Title: Syncrip, isoform Q (Syp) in Drosophila melanogaster [A0A0B4KHI4]

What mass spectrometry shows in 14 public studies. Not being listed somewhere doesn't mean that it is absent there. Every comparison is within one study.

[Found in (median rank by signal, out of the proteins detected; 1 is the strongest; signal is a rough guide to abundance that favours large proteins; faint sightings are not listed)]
- testis  rank 67 of 5700 (1 study)
- prepupa  rank 740 of 6900 (1 study)
- head  rank 730 of 5300 (3 studies, 460 to 1100)
- flight muscle  rank 560 of 2200 (1 study)
- larva  rank 890 of 5100 (2 studies, 710 to 1100)
- whole body  rank 830 of 4300 (2 studies, 710 to 950)
- S2R+ cells  rank 1700 of 4200 (1 study)
- midgut  rank 1300 of 2400 (1 study)

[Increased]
- indirect flight muscles of adult Drosophila melanogaster; salm knockdown vs wild type: 2-fold (n=2)

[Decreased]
- fat body of third instar Drosophila melanogaster larvae; POLγ exonuclease-deficient mtDNA mutator vs tamas wild-type control: 1.7-fold (n=4)

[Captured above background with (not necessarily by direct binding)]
- NeutrAvidin pull-downs of biotinylated proteins from fat body of Drosophila melanogaster larvae 6 h after wing imaginal disc ablation; Golgi Mgat2-TurboID vs cytosolic V5-TurboID labeling: 2.2-fold (n=3)
- NeutrAvidin pull-downs of biotinylated proteins from fat body of Drosophila melanogaster larvae 6 h after wing imaginal disc ablation; Golgi Mgat2-TurboID vs lacZ without TurboID: 4.2-fold (n=3)
- co-immunoprecipitates from Drosophila melanogaster tissue; Sickie co-immunoprecipitation vs mCherry control: quantified only in Sickie pull-down (n=3)
- anti-HA pull-downs from wing imaginal discs of third-instar Drosophila melanogaster larvae; SmD3::HA pull-down vs no-tag control: 7.6-fold (n=4)

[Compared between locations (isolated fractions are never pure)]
- Drosophila melanogaster; jump muscle vs flight muscle: 1.8-fold higher (n=2)